# Toxoplasma gondii TGGT1_310440 (membrane occupation and recognition nexus protein MORN1) [A0A125YJY7]

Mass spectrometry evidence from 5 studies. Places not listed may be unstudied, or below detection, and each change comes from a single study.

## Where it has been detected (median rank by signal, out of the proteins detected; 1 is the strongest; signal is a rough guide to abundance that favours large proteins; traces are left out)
* tachyzoites [rank 750 of 4400 (3 studies, 320 to 830)]
* cultured cells [rank 610 of 2600 (1 study)]

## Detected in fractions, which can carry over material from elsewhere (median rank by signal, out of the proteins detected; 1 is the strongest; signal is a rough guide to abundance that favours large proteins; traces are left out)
* tachyzoites, cytoskeleton [rank 200 of 980 (1 study)]